# KEX1 – Pheromone-processing carboxypeptidase KEX1 in Saccharomyces cerevisiae

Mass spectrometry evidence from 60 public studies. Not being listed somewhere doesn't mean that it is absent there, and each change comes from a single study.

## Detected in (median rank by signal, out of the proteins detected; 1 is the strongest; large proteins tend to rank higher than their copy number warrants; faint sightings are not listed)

  colonies	#1300 of 2500 (1 study)
  cultured cells	#1700 of 3600 (51 studies, middle half 1400 to 2000)

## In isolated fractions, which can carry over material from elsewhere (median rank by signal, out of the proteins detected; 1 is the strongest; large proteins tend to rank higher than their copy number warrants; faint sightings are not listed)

  cultured cells, carbonate-washed membranes	#170 of 2900 (1 study)
  cultured cells, ER membranes, Rtn1 immunoisolation	#200 of 2300 (1 study)
  cultured cells, ER membranes, Elo3 immunoisolation	#240 of 2100 (1 study)
  cultured cells, 24,000 g pellet	#350 of 3400 (1 study)
  cultured cells, 12,000 g pellet	#430 of 3600 (1 study)
  cultured cells, crude membranes	#510 of 3500 (1 study)
  cultured cells, insoluble fraction	#610 of 3300 (1 study)
  cultured cells, vacuoles	#530 of 2100 (1 study)
  cultured cells, 78,000 g pellet	#680 of 2800 (1 study)
  cultured cells, nucleus	#780 of 3400 (1 study)
  cultured cells, vacuolar membrane	#740 of 2600 (1 study)

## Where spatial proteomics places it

  Golgi apparatus	yeast cells
  golgi apparatus	yeast cells

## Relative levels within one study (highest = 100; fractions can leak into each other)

  fractions of cultured cells: carbonate-washed membranes 100, ER membranes, Rtn1 immunoisolation 47, crude membranes 42, whole 13
  fractions of cultured cells: 24,000 g pellet 100, 12,000 g pellet 84, 78,000 g pellet 32, 6,000 g pellet 29, down to cytosol 1

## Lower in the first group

  42 °C for 60 min vs 25 °C, Hsf1-depleted Msn2/4-deleted cells — Saccharomyces cerevisiae cells — 2.5× (n=3)
  37 °C for 60 min vs 25 °C, Hsf1-depleted Msn2/4-deleted cells — Saccharomyces cerevisiae cells — 1.6× (n=3)
  ethanol vs glucose as carbon source, wild type — Saccharomyces cerevisiae cells — 1.7× (n=4)
  oleate vs glucose as carbon source — whole cells of Saccharomyces cerevisiae strain BY4741 — 1.8× (n=4)

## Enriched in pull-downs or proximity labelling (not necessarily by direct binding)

  ALFA-tagged Lcb1 lacking transmembrane helix 1 pull-down vs untagged control pull-down — anti-ALFA pull-downs from Saccharomyces cerevisiae cells — 2.4× (n=3)

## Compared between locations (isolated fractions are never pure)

  Elo3-isolated ER membranes vs whole cell lysate — Saccharomyces cerevisiae cells expressing Elo3 bait grown in SCD complete medium — 10× higher (n=3)
  Rtn1-isolated ER membranes vs whole cell lysate — Saccharomyces cerevisiae cells expressing Rtn1 bait grown in SCD complete medium — 11× higher (n=3)

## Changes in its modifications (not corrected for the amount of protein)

  S673 phosphorylation (P09620): starvation vs exponential growth — Saccharomyces cerevisiae BY4741 cells — 2.4× lower (n=2)